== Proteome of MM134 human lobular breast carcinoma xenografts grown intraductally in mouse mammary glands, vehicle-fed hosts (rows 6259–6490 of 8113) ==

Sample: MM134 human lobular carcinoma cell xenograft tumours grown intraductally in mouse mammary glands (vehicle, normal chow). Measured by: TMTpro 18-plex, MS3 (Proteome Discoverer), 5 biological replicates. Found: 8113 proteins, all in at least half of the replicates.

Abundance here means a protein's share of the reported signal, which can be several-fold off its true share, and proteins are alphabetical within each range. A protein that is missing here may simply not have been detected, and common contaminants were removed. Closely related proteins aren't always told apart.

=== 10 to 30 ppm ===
gene,accession,protein name,organism
Abca8b,Q8K440,ABC-type organic anion transporter ABCA8B,Mus musculus
Abracl,Q4KML4,Costars family protein ABRACL,Mus musculus
Acox3,Q9EPL9,Peroxisomal acyl-coenzyme A oxidase 3,Mus musculus
Acss3,Q14DH7,"Acyl-CoA synthetase short-chain family member 3, mitochondrial",Mus musculus
ACTA1,P68133,"Actin, alpha skeletal muscle",Homo sapiens
Adipoq,Q60994,Adiponectin,Mus musculus
AIDA,Q96BJ3,"Axin interactor, dorsalization-associated protein",Homo sapiens
Akap9,Q70FJ1,A-kinase anchor protein 9,Mus musculus
Ampd1,Q3V1D3,AMP deaminase 1,Mus musculus
Ano10,Q8BH79,Anoctamin-10,Mus musculus
Anxa8,O35640,Annexin A8,Mus musculus
APOO,Q9BUR5,MICOS complex subunit MIC26,Homo sapiens
Arhgap45,Q3TBD2,Rho GTPase-activating protein 45,Mus musculus
ARHGEF7,Q14155,Rho guanine nucleotide exchange factor 7,Homo sapiens
ARID4A,P29374,AT-rich interactive domain-containing protein 4A,Homo sapiens
ARRDC1,Q8N5I2,Arrestin domain-containing protein 1,Homo sapiens
Asns,Q61024,Asparagine synthetase [glutamine-hydrolyzing],Mus musculus
Ass1,P16460,Argininosuccinate synthase,Mus musculus
ATAD3B,Q5T9A4,ATPase family AAA domain-containing protein 3B,Homo sapiens
B3glct,Q8BHT6,"Beta-1,3-glucosyltransferase",Mus musculus
B4GALT1,P15291,"Beta-1,4-galactosyltransferase 1",Homo sapiens
BBS1,Q8NFJ9,BBSome complex member BBS1,Homo sapiens
BRAP,Q7Z569,BRCA1-associated protein,Homo sapiens
BRD7,Q9NPI1,Bromodomain-containing protein 7,Homo sapiens
BUD23,O43709,18S rRNA (guanine-N(7))-methyltransferase,Homo sapiens
C1orf21,Q9H246,Uncharacterized protein C1orf21,Homo sapiens
C1ra,Q8CG16,Complement C1r-A subcomponent,Mus musculus
C2orf69,Q8N8R5,Mitochondrial protein C2orf69,Homo sapiens
CASP10,Q92851,Caspase-10,Homo sapiens
CASP3,P42574,Caspase-3,Homo sapiens
Cc2d1b,Q8BRN9,Coiled-coil and C2 domain-containing protein 1B,Mus musculus
Ccdc93,Q7TQK5,Coiled-coil domain-containing protein 93,Mus musculus
Cdh11,P55288,Cadherin-11,Mus musculus
CDK16,Q00536,Cyclin-dependent kinase 16,Homo sapiens
CDKN1C,P49918,Cyclin-dependent kinase inhibitor 1C,Homo sapiens
Cebpa,P53566,CCAAT/enhancer-binding protein alpha,Mus musculus
CFB,P00751,Complement factor B,Homo sapiens
CHM,P24386,Rab proteins geranylgeranyltransferase component A 1,Homo sapiens
Ciao1,Q99KN2,Probable cytosolic iron-sulfur protein assembly protein CIAO1,Mus musculus
Ckmt1,P30275,"Creatine kinase U-type, mitochondrial",Mus musculus
CLIP2,Q9UDT6,CAP-Gly domain-containing linker protein 2,Homo sapiens
CNBP,P62633,CCHC-type zinc finger nucleic acid binding protein,Homo sapiens
CNKSR1,Q969H4,Connector enhancer of kinase suppressor of ras 1,Homo sapiens
COG6,Q9Y2V7,Conserved oligomeric Golgi complex subunit 6,Homo sapiens
Commd6,Q3V4B5,COMM domain-containing protein 6,Mus musculus
Copb2,O55029,Coatomer subunit beta',Mus musculus
COTL1,Q14019,Coactosin-like protein,Homo sapiens
CRK,P46108,Adapter molecule crk,Homo sapiens
CRTAP,O75718,Cartilage-associated protein,Homo sapiens
Ctps1,P70698,CTP synthase 1,Mus musculus
Ctsl,P06797,Procathepsin L,Mus musculus
Cttn,Q60598,Src substrate cortactin,Mus musculus
CYFIP1,Q7L576,Cytoplasmic FMR1-interacting protein 1,Homo sapiens
Cyria,Q8BHZ0,CYFIP-related Rac1 interactor A,Mus musculus
DCAF6,Q58WW2,DDB1- and CUL4-associated factor 6,Homo sapiens
Ddx46,Q569Z5,Probable ATP-dependent RNA helicase DDX46,Mus musculus
DDX6,P26196,Probable ATP-dependent RNA helicase DDX6,Homo sapiens
DHRS13,Q6UX07,Dehydrogenase/reductase SDR family member 13,Homo sapiens
DHRS2,Q13268,"Dehydrogenase/reductase SDR family member 2, mitochondrial",Homo sapiens
DICER1,Q9UPY3,Endoribonuclease Dicer,Homo sapiens
DNAJB2,P25686,DnaJ homolog subfamily B member 2,Homo sapiens
Dnajc10,Q9DC23,DnaJ homolog subfamily C member 10,Mus musculus
DOHH,Q9BU89,Deoxyhypusine hydroxylase,Homo sapiens
Dpp7,Q9ET22,Dipeptidyl peptidase 2,Mus musculus
ECM1,Q16610,Extracellular matrix protein 1,Homo sapiens
EEF2K,O00418,Eukaryotic elongation factor 2 kinase,Homo sapiens
Ehhadh,Q9DBM2,Peroxisomal bifunctional enzyme,Mus musculus
Eif3a,P23116,Eukaryotic translation initiation factor 3 subunit A,Mus musculus
EIF3C,Q99613,Eukaryotic translation initiation factor 3 subunit C,Homo sapiens
EIF4E3,Q8N5X7,Eukaryotic translation initiation factor 4E type 3,Homo sapiens
EMC4,Q5J8M3,ER membrane protein complex subunit 4,Homo sapiens
ENOSF1,Q7L5Y1,Mitochondrial enolase superfamily member 1,Homo sapiens
Exoc5,Q3TPX4,Exocyst complex component 5,Mus musculus
F3,P20352,Tissue factor,Mus musculus
FANCD2,Q9BXW9,Fanconi anemia group D2 protein,Homo sapiens
FBXW8,Q8N3Y1,F-box/WD repeat-containing protein 8,Homo sapiens
Fer,P70451,Tyrosine-protein kinase Fer,Mus musculus
Flii,Q9JJ28,Protein flightless-1 homolog,Mus musculus
FLVCR1,Q9Y5Y0,Choline/ethanolamine transporter FLVCR1,Homo sapiens
Fnta,Q61239,Protein farnesyltransferase/geranylgeranyltransferase type-1 subunit alpha,Mus musculus
GALE,Q14376,UDP-glucose 4-epimerase,Homo sapiens
Gclc,P97494,Glutamate--cysteine ligase catalytic subunit,Mus musculus
GET3,O43681,ATPase GET3,Homo sapiens
Ggt5,Q9Z2A9,Glutathione hydrolase 5 proenzyme,Mus musculus
Gmppa,Q922H4,Mannose-1-phosphate guanylyltransferase regulatory subunit alpha,Mus musculus
GPR107,Q5VW38,Protein GPR107,Homo sapiens
Hars1,Q61035,"Histidine--tRNA ligase, cytoplasmic",Mus musculus
HDDC3,Q8N4P3,"Guanosine-3',5'-bis(diphosphate) 3'-pyrophosphohydrolase MESH1",Homo sapiens
Hddc3,Q9D114,"Guanosine-3',5'-bis(diphosphate) 3'-pyrophosphohydrolase MESH1",Mus musculus
Hes1,P35428,Transcription factor HES-1,Mus musculus
Hint3,Q9CPS6,Adenosine 5'-monophosphoramidase HINT3,Mus musculus
HMGCR,P04035,3-hydroxy-3-methylglutaryl-coenzyme A reductase,Homo sapiens
HNRNPH2,P55795,Heterogeneous nuclear ribonucleoprotein H2,Homo sapiens
HSPA12A,O43301,Heat shock 70 kDa protein 12A,Homo sapiens
Iars1,Q8BU30,"Isoleucine--tRNA ligase, cytoplasmic",Mus musculus
IFT70A,Q86WT1,Intraflagellar transport protein 70A,Homo sapiens
IFT80,Q9P2H3,Intraflagellar transport protein 80 homolog,Homo sapiens
INPP4B,O15327,Inositol polyphosphate 4-phosphatase type II,Homo sapiens
ITGB2,P05107,Integrin beta-2,Homo sapiens
ITGB5,P18084,Integrin beta-5,Homo sapiens
Itgb5,O70309,Integrin beta-5,Mus musculus
JUNB,P17275,Transcription factor JunB,Homo sapiens
Kctd10,Q922M3,BTB/POZ domain-containing adapter for CUL3-mediated RhoA degradation protein 3,Mus musculus
KIF5C,O60282,Kinesin heavy chain isoform 5C,Homo sapiens
LAMP1,P11279,Lysosome-associated membrane glycoprotein 1,Homo sapiens
Lyplal1,Q3UFF7,Lysophospholipase-like protein 1,Mus musculus
Manba,Q8K2I4,Beta-mannosidase,Mus musculus
Mat2b,Q99LB6,Methionine adenosyltransferase 2 subunit beta,Mus musculus
ME3,Q16798,"NADP-dependent malic enzyme, mitochondrial",Homo sapiens
MECR,Q9BV79,"Enoyl-[acyl-carrier-protein] reductase, mitochondrial",Homo sapiens
Mettl3,Q8C3P7,N(6)-adenosine-methyltransferase catalytic subunit METTL3,Mus musculus
Mib1,Q80SY4,E3 ubiquitin-protein ligase MIB1,Mus musculus
MINPP1,Q9UNW1,Multiple inositol polyphosphate phosphatase 1,Homo sapiens
MROH1,Q8NDA8,Maestro heat-like repeat-containing protein family member 1,Homo sapiens
MRPL13,Q9BYD1,Large ribosomal subunit protein uL13m,Homo sapiens
MRPL14,Q6P1L8,Large ribosomal subunit protein uL14m,Homo sapiens
MRPS25,P82663,Small ribosomal subunit protein mS25,Homo sapiens
MSTO1,Q9BUK6,Protein misato homolog 1,Homo sapiens
MSX2,P35548,Homeobox protein MSX-2,Homo sapiens
MTRES1,Q9P0P8,Mitochondrial transcription rescue factor 1,Homo sapiens
Mylk2,Q8VCR8,"Myosin light chain kinase 2, skeletal/cardiac muscle",Mus musculus
Myoz3,Q8R4E4,Myozenin-3,Mus musculus
Nap1l1,P28656,Nucleosome assembly protein 1-like 1,Mus musculus
Ncf1,Q09014,Neutrophil cytosol factor 1,Mus musculus
NDE1,Q9NXR1,Nuclear distribution protein nudE homolog 1,Homo sapiens
Ndufa6,Q9CQZ5,NADH dehydrogenase [ubiquinone] 1 alpha subcomplex subunit 6,Mus musculus
Ndufb10,Q9DCS9,NADH dehydrogenase [ubiquinone] 1 beta subcomplex subunit 10,Mus musculus
Ndufs3,Q9DCT2,"NADH dehydrogenase [ubiquinone] iron-sulfur protein 3, mitochondrial",Mus musculus
NEB,P20929,Nebulin,Homo sapiens
Nes,Q6P5H2,Nestin,Mus musculus
Nexn,Q7TPW1,Nexilin,Mus musculus
Nhp2,Q9CRB2,H/ACA ribonucleoprotein complex subunit 2,Mus musculus
NME7,Q9Y5B8,Nucleoside diphosphate kinase homolog 7,Homo sapiens
NPDC1,Q9NQX5,Neural proliferation differentiation and control protein 1,Homo sapiens
Nrip2,Q9JHR9,Nuclear receptor-interacting protein 2,Mus musculus
NTM,Q9P121,Neurotrimin,Homo sapiens
Nub1,P54729,NEDD8 ultimate buster 1,Mus musculus
OAS3,Q9Y6K5,2'-5'-oligoadenylate synthase 3,Homo sapiens
P3H1,Q32P28,Prolyl 3-hydroxylase 1,Homo sapiens
Pacsin3,Q99JB8,Protein kinase C and casein kinase II substrate protein 3,Mus musculus
PAIP2B,Q9ULR5,Polyadenylate-binding protein-interacting protein 2B,Homo sapiens
PANK2,Q9BZ23,"Pantothenate kinase 2, mitochondrial",Homo sapiens
PAXIP1,Q6ZW49,PAX-interacting protein 1,Homo sapiens
PCP4L1,A6NKN8,Purkinje cell protein 4-like protein 1,Homo sapiens
Pdlim3,O70209,PDZ and LIM domain protein 3,Mus musculus
Pgam5,Q8BX10,"Serine/threonine-protein phosphatase PGAM5, mitochondrial",Mus musculus
Pgm2l1,Q8CAA7,"Glucose 1,6-bisphosphate synthase",Mus musculus
PGS1,Q32NB8,"CDP-diacylglycerol--glycerol-3-phosphate 3-phosphatidyltransferase, mitochondrial",Homo sapiens
PHAF1,Q9BSU1,Phagosome assembly factor 1,Homo sapiens
PHF10,Q8WUB8,PHD finger protein 10,Homo sapiens
Pick1,Q62083,PRKCA-binding protein,Mus musculus
PIGO,Q8TEQ8,"GPI ethanolamine phosphate transferase 3, catalytic subunit",Homo sapiens
PIK3C2B,O00750,Phosphatidylinositol 4-phosphate 3-kinase C2 domain-containing subunit beta,Homo sapiens
PIP5K1C,O60331,Phosphatidylinositol 4-phosphate 5-kinase type-1 gamma,Homo sapiens
Plcg1,Q62077,"1-phosphatidylinositol 4,5-bisphosphate phosphodiesterase gamma-1",Mus musculus
PLOD1,Q02809,"Procollagen-lysine,2-oxoglutarate 5-dioxygenase 1",Homo sapiens
Plpp3,Q99JY8,Phospholipid phosphatase 3,Mus musculus
PPP1CB,P62140,Serine/threonine-protein phosphatase PP1-beta catalytic subunit,Homo sapiens
PRPS2,P11908,Ribose-phosphate pyrophosphokinase 2,Homo sapiens
Psen1,P49769,Presenilin-1,Mus musculus
Psmb10,O35955,Proteasome subunit beta type-10,Mus musculus
PSMD6,Q15008,26S proteasome non-ATPase regulatory subunit 6,Homo sapiens
PTGIS,Q16647,Prostacyclin synthase,Homo sapiens
Ptgs1,P22437,Prostaglandin G/H synthase 1,Mus musculus
PUM3,Q15397,Pumilio homolog 3,Homo sapiens
PXMP4,Q9Y6I8,Peroxisomal membrane protein 4,Homo sapiens
Q6ZSR9,Q6ZSR9,Uncharacterized protein FLJ45252,Homo sapiens
RAB29,O14966,Ras-related protein Rab-7L1,Homo sapiens
Rasip1,Q3U0S6,Ras-interacting protein 1,Mus musculus
RBM34,P42696,RNA-binding protein 34,Homo sapiens
RDH14,Q9HBH5,Retinol dehydrogenase 14,Homo sapiens
Recql,Q9Z129,ATP-dependent DNA helicase Q1,Mus musculus
RNF170,Q96K19,E3 ubiquitin-protein ligase RNF170,Homo sapiens
Rpia,P47968,Ribose-5-phosphate isomerase,Mus musculus
Rps3a,P97351,Small ribosomal subunit protein eS1,Mus musculus
Rsl1d1,Q8BVY0,Ribosomal L1 domain-containing protein 1,Mus musculus
RXYLT1,Q9Y2B1,Ribitol-5-phosphate xylosyltransferase 1,Homo sapiens
Scamp3,O35609,Secretory carrier-associated membrane protein 3,Mus musculus
Sephs1,Q8BH69,"Selenide, water dikinase 1",Mus musculus
Serpina1d,Q00897,Alpha-1-antitrypsin 1-4,Mus musculus
SERPINA4,P29622,Kallistatin,Homo sapiens
Sez6l2,Q4V9Z5,Seizure 6-like protein 2,Mus musculus
Sfn,O70456,14-3-3 protein sigma,Mus musculus
Sfpq,Q8VIJ6,"Splicing factor, proline- and glutamine-rich",Mus musculus
SH3BGR,P55822,SH3 domain-binding glutamic acid-rich protein,Homo sapiens
SH3BP1,Q9Y3L3,SH3 domain-binding protein 1,Homo sapiens
Sh3pxd2b,A2AAY5,SH3 and PX domain-containing protein 2B,Mus musculus
SHARPIN,Q9H0F6,Sharpin,Homo sapiens
Shmt2,Q9CZN7,"Serine hydroxymethyltransferase, mitochondrial",Mus musculus
Slc25a1,Q8JZU2,"Tricarboxylate transport protein, mitochondrial",Mus musculus
Slc25a11,Q9CR62,Mitochondrial 2-oxoglutarate/malate carrier protein,Mus musculus
Smad1,P70340,Mothers against decapentaplegic homolog 1,Mus musculus
Smarce1,O54941,SWI/SNF-related matrix-associated actin-dependent regulator of chromatin subfamily E member 1,Mus musculus
SORBS3,O60504,Vinexin,Homo sapiens
Stoml2,Q99JB2,"Stomatin-like protein 2, mitochondrial",Mus musculus
Stx16,Q8BVI5,Syntaxin-16,Mus musculus
Stx2,Q00262,Syntaxin-2,Mus musculus
SULT1A4,P0DMN0,Sulfotransferase 1A4,Homo sapiens
TACC3,Q9Y6A5,Transforming acidic coiled-coil-containing protein 3,Homo sapiens
TAF8,Q7Z7C8,Transcription initiation factor TFIID subunit 8,Homo sapiens
Tax1bp1,Q3UKC1,Tax1-binding protein 1 homolog,Mus musculus
TBC1D1,Q86TI0,TBC1 domain family member 1,Homo sapiens
TBC1D9,Q6ZT07,TBC1 domain family member 9,Homo sapiens
Tceal5,Q8CCT4,Transcription elongation factor A protein-like 5,Mus musculus
TEAD1,P28347,Transcriptional enhancer factor TEF-1,Homo sapiens
TESC,Q96BS2,Calcineurin B homologous protein 3,Homo sapiens
THBS1,P07996,Thrombospondin-1,Homo sapiens
Thtpa,Q8JZL3,Thiamine-triphosphatase,Mus musculus
Tkfc,Q8VC30,Triokinase/FMN cyclase,Mus musculus
TMC4,Q7Z404,Voltage-gated chloride channel TMC4,Homo sapiens
TMEM161B,Q8NDZ6,Transmembrane protein 161B,Homo sapiens
TMEM192,Q8IY95,Transmembrane protein 192,Homo sapiens
TNFAIP2,Q03169,Tumor necrosis factor alpha-induced protein 2,Homo sapiens
Tnip1,Q9WUU8,TNFAIP3-interacting protein 1,Mus musculus
Tor1aip2,Q8BYU6,Torsin-1A-interacting protein 2,Mus musculus
TP53BP2,Q13625,Apoptosis-stimulating of p53 protein 2,Homo sapiens
Trappc5,Q9CQA1,Trafficking protein particle complex subunit 5,Mus musculus
TRIP6,Q15654,Thyroid receptor-interacting protein 6,Homo sapiens
Trir,Q9D735,Telomerase RNA component interacting RNase,Mus musculus
Trmt112,Q9DCG9,Multifunctional methyltransferase subunit TRM112-like protein,Mus musculus
Tsnax,Q9QZE7,Translin-associated protein X,Mus musculus
TTC4,O95801,Tetratricopeptide repeat protein 4,Homo sapiens
Vasp,P70460,Vasodilator-stimulated phosphoprotein,Mus musculus
VSNL1,P62760,Visinin-like protein 1,Homo sapiens
Vwa1,Q8R2Z5,von Willebrand factor A domain-containing protein 1,Mus musculus
WBP4,O75554,WW domain-binding protein 4,Homo sapiens
WDFY3,Q8IZQ1,WD repeat and FYVE domain-containing protein 3,Homo sapiens
WDR70,Q9NW82,WD repeat-containing protein 70,Homo sapiens
Wipf1,Q8K1I7,WAS/WASL-interacting protein family member 1,Mus musculus
Xpo1,Q6P5F9,Exportin-1,Mus musculus
YES1,P07947,Tyrosine-protein kinase Yes,Homo sapiens
ZFAND6,Q6FIF0,AN1-type zinc finger protein 6,Homo sapiens